Bos taurus Eukaryotic translation initiation factor 3 subunit D (EIF3D) [Q3T122]

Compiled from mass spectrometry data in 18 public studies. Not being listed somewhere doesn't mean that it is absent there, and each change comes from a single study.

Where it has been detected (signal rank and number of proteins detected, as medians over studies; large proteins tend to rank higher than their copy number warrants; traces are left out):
myoblasts	rank 740 of 4800 (1 study)
rumen epithelium	rank 700 of 3000 (1 study)
peripheral blood lymphocytes	rank 570 of 1900 (1 study)
submandibular gland	rank 750 of 3100 (1 study)
blastocyst	rank 630 of 2200 (2 studies, 620 to 650)
MDBK cells	rank 790 of 3100 (1 study)
MDBK cells (Bos taurus with Caprine alphaherpesvirus 1)	rank 800 of 3100 (1 study)
arcuate nucleus	rank 1000 of 4300 (1 study)
anterior pituitary	rank 1100 of 3800 (1 study)
granulosa cells	rank 1400 of 4100 (1 study)
endometrial epithelial cells	rank 900 of 1700 (1 study)
corpus luteum	rank 1000 of 1700 (1 study)
kidney	rank 2000 of 5200 (1 study)
testis	rank 2000 of 4400 (1 study)
soft palate epithelial cells (Bos taurus with Foot-and-mouth disease virus)	rank 1500 of 2400 (1 study)
cumulus cells	rank 1400 of 2100 (1 study)

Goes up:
blastocyst vs 8-12 cell stage, in pools of 4 in vivo-developed embryos from Holstein donor cows: 9.8-fold (n=4)

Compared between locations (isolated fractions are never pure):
outer cortex region 2 vs inner cortex, in insoluble fraction of lens cortex fiber cells from bovine lenses: 5.4-fold higher (n=4)